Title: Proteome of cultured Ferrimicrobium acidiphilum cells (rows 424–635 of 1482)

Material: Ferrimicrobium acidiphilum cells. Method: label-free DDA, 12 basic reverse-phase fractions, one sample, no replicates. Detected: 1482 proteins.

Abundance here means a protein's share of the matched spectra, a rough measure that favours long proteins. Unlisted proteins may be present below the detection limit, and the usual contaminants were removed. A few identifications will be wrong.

FEAC_19270 (Probable membrane transporter protein): 0.046%; valS (Valine--tRNA ligase): 0.046%; glkA (Glucokinase): 0.046%; FEAC_21050 (Acetyltransferase Pat): 0.046%; mscM (Miniconductance mechanosensitive channel MscM): 0.045%; ccr (Crotonyl-CoA reductase): 0.045%; yxeP (Putative hydrolase YxeP): 0.045%; acpP1 (Acyl carrier protein): 0.045%; hcaC (3-phenylpropionate/cinnamic acid dioxygenase ferredoxin subunit): 0.045%; FEAC_17160 (Receptor family ligand binding region): 0.045%; mca1 (Mycothiol S-conjugate amidase): 0.044%; FEAC_08130 (Uncharacterized protein): 0.044%; FEAC_09580 (Uncharacterized protein): 0.044%; purC1 (phosphoribosylaminoimidazolesuccinocarboxamide synthase): 0.044%; lolD (Lipoprotein-releasing system ATP-binding protein LolD): 0.044%; tsaD1 (4-(Hydroxymethyl)benzenesulfonate dehydrogenase TsaD1): 0.044%; nylA1 (6-aminohexanoate-cyclic-dimer hydrolase): 0.043%.
aroH1 (Phospho-2-dehydro-3-deoxyheptonate aldolase): 0.043%; FEAC_20330 (Orc1-like AAA ATPase domain-containing protein): 0.043%; FEAC_24480 (Spermatogenesis-associated protein 20-like TRX domain-containing protein): 0.042%; hag (Flagellin): 0.042%; disA (DNA integrity scanning protein DisA): 0.042%; pdtaS (histidine kinase): 0.041%; sepF (Cell division protein SepF): 0.041%; mmgC1 (Acyl-CoA dehydrogenase): 0.041%; acuI (Acrylyl-CoA reductase AcuI): 0.041%; acdA1 (Acyl-CoA dehydrogenase): 0.041%; rplW (Large ribosomal subunit protein uL23): 0.041%; FEAC_14980 (Universal stress proteinc): 0.041%; nuoE (NADH-quinone oxidoreductase subunit E): 0.041%; ligA (DNA ligase): 0.041%; sufS (Cysteine desulfurase): 0.041%; baeC ([acyl-carrier-protein] S-malonyltransferase): 0.041%; rplK (Large ribosomal subunit protein uL11): 0.041%.
yfmJ (Putative NADP-dependent oxidoreductase YfmJ): 0.041%; FEAC_18700 (Uncharacterized protein): 0.041%; bcrC (Undecaprenyl-diphosphatase BcrC): 0.041%; ydjE (Inner membrane metabolite transport protein YdjE): 0.04%; ilvE1 (Branched-chain-amino-acid aminotransferase): 0.04%; smc4 (Chromosome partition protein Smc): 0.04%; davT2 (alanine--glyoxylate transaminase): 0.04%; hepT (Heptaprenyl diphosphate synthase component 2): 0.04%; FEAC_12820 (ABC-2 family transporter protein): 0.04%; ydbC1 (Putative oxidoreductase YdbC): 0.04%; mmgC4 (Acyl-CoA dehydrogenase): 0.04%; pucA (Putative xanthine dehydrogenase subunit A): 0.04%; bchI1 (Magnesium-chelatase 38 kDa subunit): 0.04%; gloB1 (Hydroxyacylglutathione hydrolase): 0.04%; FEAC_03170 (WD40-like Beta Propeller Repeat protein): 0.04%; divIVA (Cell wall synthesis protein Wag31): 0.04%; mca4 (Mycothiol S-conjugate amidase): 0.04%.
hsdR (Type I restriction enzyme endonuclease subunit): 0.039%; rpsG (Small ribosomal subunit protein uS7): 0.039%; pctA (Methyl-accepting chemotaxis protein PctA): 0.039%; trpD (Anthranilate phosphoribosyltransferase): 0.039%; hyaD2 (Hyaluronan synthase): 0.039%; etfB2 (Electron transfer flavoprotein subunit beta): 0.039%; nqo6 (NADH-quinone oxidoreductase subunit B): 0.039%; FEAC_14270 (Uncharacterized protein): 0.038%; FEAC_11740 (YncE family protein): 0.038%; FEAC_13880 (Uncharacterized protein): 0.038%; FEAC_13250 (Hydrolase): 0.038%; glnA1 (Glutamine synthetase): 0.038%; plaP2 (Low-affinity putrescine importer PlaP): 0.037%; prfA (Peptide chain release factor 1): 0.037%; FEAC_26390 (DUF2017 domain-containing protein): 0.037%; caiD (Carnitinyl-CoA dehydratase): 0.037%; FEAC_28500 (N(4)-(Beta-N-acetylglucosaminyl)-L-asparaginase): 0.037%.
argH (Argininosuccinate lyase): 0.037%; stp1 (Multidrug resistance protein Stp): 0.037%; mprB (histidine kinase): 0.037%; gcvT (aminomethyltransferase): 0.037%; gmr5 (Cyclic di-GMP phosphodiesterase Gmr): 0.036%; fpaP (Proline iminopeptidase): 0.036%; FEAC_06470 (Regulator of SigK): 0.036%; FEAC_18510 (Anion-transporting ATPase): 0.036%; murF (UDP-N-acetylmuramoyl-tripeptide--D-alanyl-D-alanine ligase): 0.036%; mhqR (HTH-type transcriptional regulator MhqR): 0.036%; ispG (4-hydroxy-3-methylbut-2-en-1-yl diphosphate synthase (flavodoxin)): 0.035%; FEAC_01830 (Lipoprotein): 0.035%; FEAC_00790 (IgGFc-binding protein N-terminal domain-containing protein): 0.035%; FEAC_25160 (Putative glutamine amidotransferasec): 0.035%; FEAC_26080 (Putative nitroreductase): 0.035%; thrC (Threonine synthase): 0.035%; pdhC2 (Dihydrolipoamide acetyltransferase component of pyruvate dehydrogenase complex): 0.035%.
lcfB1 (Long-chain-fatty-acid--CoA ligase): 0.035%; boxB (Benzoyl-CoA oxygenase component B): 0.035%; FEAC_09140 (Tail assembly chaperone): 0.035%; prfC (Peptide chain release factor 3): 0.035%; FEAC_01590 (Circularly permuted ATP-grasp type 2 domain-containing protein): 0.035%; yutF (Putative hydrolase YutF): 0.035%; boxD (3,4-dehydroadipyl-CoA semialdehyde dehydrogenase): 0.035%; apc3 (Acetophenone carboxylase gamma subunit): 0.035%; echA83 (Putative enoyl-CoA hydratase echA8): 0.035%; FEAC_02160 (Uncharacterized protein): 0.035%; FEAC_29100 (Sortase family protein): 0.034%; ppsC (Phthiocerol synthesis polyketide synthase type I PpsC): 0.034%; FEAC_17130 (Uncharacterized protein): 0.034%; clpP (ATP-dependent Clp protease proteolytic subunit): 0.034%; FEAC_00740 (Galactose-1-phosphate uridylyltransferase): 0.034%; yhdN2 (General stress protein 69): 0.034%; tyrS1 (Tyrosine--tRNA ligase): 0.034%.
nylA2 (6-aminohexanoate-cyclic-dimer hydrolase): 0.033%; FEAC_07680 (Nucleotidyl transferase AbiEii toxin, Type IV TA system): 0.033%; FEAC_09470 (NAD-dependent malic enzyme): 0.033%; hemY (Protoporphyrinogen oxidase): 0.033%; FEAC_10140 (Lipoprotein): 0.033%; pcaF1 (Beta-ketoadipyl-CoA thiolase): 0.033%; stp2 (Serine/threonine phosphatase stp): 0.033%; clcA (H(+)/Cl(-) exchange transporter ClcA): 0.033%; purB (Adenylosuccinate lyase): 0.033%; FEAC_19990 (TIGR04255 family protein): 0.033%; paaF1 (2,3-dehydroadipyl-CoA hydratase): 0.033%; FEAC_06080 (NADH:ubiquinone reductase (non-electrogenic)): 0.033%; dapB (4-hydroxy-tetrahydrodipicolinate reductase): 0.033%; map (Methionine aminopeptidase): 0.033%; FEAC_10440 (DUF4331 domain-containing protein): 0.033%; sufC2 (Vegetative protein 296): 0.033%; pcp3 (Pseudomonalisin): 0.032%.
FEAC_04140 (Putative oxidoreductasec): 0.032%; kdpC1 (Potassium-transporting ATPase KdpC subunit): 0.032%; efp (Elongation factor P): 0.032%; rplB (Large ribosomal subunit protein uL2): 0.032%; tuaD (UDP-glucose 6-dehydrogenase): 0.032%; nqo5 (NADH-quinone oxidoreductase subunit 5): 0.032%; fadB23 (3-hydroxybutyryl-CoA dehydrogenase): 0.032%; greA (Transcription elongation factor GreA): 0.032%; yngG2 (Hydroxymethylglutaryl-CoA lyase YngG): 0.032%; clpS (ATP-dependent Clp protease adapter protein ClpS): 0.032%; pyrC (Dihydroorotase): 0.032%; ribBA (Riboflavin biosynthesis protein RibBA): 0.032%; FEAC_05030 (Uncharacterized protein): 0.031%; FEAC_21080 (Bacterial proteasome activator): 0.031%; thrB1 (Homoserine kinase): 0.031%; cssS (histidine kinase): 0.031%; purK (N5-carboxyaminoimidazole ribonucleotide synthase): 0.031%.
FEAC_06530 (Putative GTPase): 0.031%; xthA (Exodeoxyribonuclease III): 0.031%; lspA1 (Lipoprotein signal peptidase): 0.031%; der (GTPase Der): 0.031%; ftsH2 (ATP-dependent zinc metalloprotease FtsH): 0.031%; FEAC_15370 (DUF3501 family protein): 0.031%; FEAC_18500 (Histidinol-phosphatase): 0.031%; aroC (Chorismate synthase): 0.031%; FEAC_25860 (Uncharacterized protein): 0.031%; rplO (Large ribosomal subunit protein uL15): 0.03%; FEAC_14390 (D-arabitol-phosphate dehydrogenase): 0.03%; kdpD2 (Sensor protein KdpD): 0.03%; FEAC_12570 (Putative endoribonuclease L-PSP): 0.03%; glpK2 (Glycerol kinase): 0.03%; FEAC_11380 (Permease for cytosine/purine, uracil, thiamine, allantoin): 0.03%; proB (Glutamate 5-kinase): 0.03%; FEAC_06710 (HTH tetR-type domain-containing protein): 0.03%.
regX32 (Sensory transduction protein RegX3): 0.03%; recN (DNA repair protein RecN): 0.03%; fabH (Beta-ketoacyl-[acyl-carrier-protein] synthase III): 0.03%; tcrX (Putative transcriptional regulatory protein TcrX): 0.03%; FEAC_02000 (Uncharacterized protein): 0.029%; FEAC_03430 (MerR family regulatory protein): 0.029%; plsC1 (1-acyl-sn-glycerol-3-phosphate acyltransferase): 0.029%; arsA3 (Arsenical pump-driving ATPase): 0.029%; gatA2 (Glutamyl-tRNA(Gln) amidotransferase subunit A): 0.029%; coaX (Type III pantothenate kinase): 0.029%; bchI2 (Magnesium-chelatase 38 kDa subunit): 0.029%; FEAC_09000 (DUF4232 domain-containing protein): 0.029%; kdpC2 (Potassium-transporting ATPase C chain): 0.029%; sufC1 (Vegetative protein 296): 0.029%; FEAC_00870 (UDP-glucose 4-epimerase): 0.029%; gno (Gluconate 5-dehydrogenase): 0.029%; yghB2 (Inner membrane protein YghB): 0.029%.
gcvH1 (Glycine cleavage system H protein): 0.029%; FEAC_02930 (DUF948 domain-containing protein): 0.029%; fusA1 (Elongation factor G): 0.029%; mmgC2 (Acyl-CoA dehydrogenase): 0.029%; cysI (assimilatory sulfite reductase (ferredoxin)): 0.029%; drrB (Transport permease protein): 0.029%; def (Peptide deformylase): 0.028%; ydfG (NADP-dependent 3-hydroxy acid dehydrogenase YdfG): 0.028%; hcf1363 (Ycf48-like protein): 0.028%; murA (UDP-N-acetylglucosamine 1-carboxyvinyltransferase): 0.028%; tkt3 (Transketolase): 0.028%; purM (Phosphoribosylformylglycinamidine cyclo-ligase): 0.028%; clpP1 (ATP-dependent Clp protease proteolytic subunit): 0.028%; gtaB (UTP--glucose-1-phosphate uridylyltransferase): 0.028%; mdlB2 ((S)-mandelate dehydrogenase): 0.028%; senX3 (Sensor-like histidine kinase SenX3): 0.028%; betI2 (HTH-type transcriptional regulator BetI): 0.028%.
acdA2 (Acyl-CoA dehydrogenase): 0.028%; FEAC_30040 (Integrase core domain protein): 0.028%; inhA (Enoyl-[acyl-carrier-protein] reductase): 0.028%; dhaK (PTS-dependent dihydroxyacetone kinase, dihydroxyacetone-binding subunit DhaK): 0.028%; FEAC_13820 (Uncharacterized protein): 0.028%; FEAC_20850 (Uncharacterized protein): 0.028%; FEAC_19770 (Uncharacterized protein): 0.028%; mfd (Transcription-repair-coupling factor): 0.028%; FEAC_09540 (N-glycosyltransferase): 0.028%; hddC1 (D-glycero-alpha-D-manno-heptose 1-phosphate guanylyltransferase): 0.028%; scpA1 (Methylmalonyl-CoA mutase): 0.028%; mrdB (peptidoglycan glycosyltransferase): 0.028%; gmd (GDP-mannose 4,6-dehydratase): 0.027%; axe1-6A (Carbohydrate acetyl esterase/feruloyl esterase): 0.027%; uvrB2 (UvrABC system protein B): 0.027%; atpC (ATP synthase epsilon chain): 0.027%; miaA (Multifunctional fusion protein): 0.027%.
wbbL2 (N-acetylglucosaminyl-diphospho-decaprenol L-rhamnosyltransferase): 0.027%; psdht (Phenylserine dehydratase): 0.027%; thyX (Thymidylate synthase ThyX): 0.027%; glmU2 (Bifunctional protein GlmU): 0.027%; rsfS (Ribosomal silencing factor RsfS): 0.027%; paaZ1 (Bifunctional protein PaaZ): 0.027%; hisD (Histidinol dehydrogenase): 0.027%; FEAC_09070 (Uncharacterized protein): 0.027%.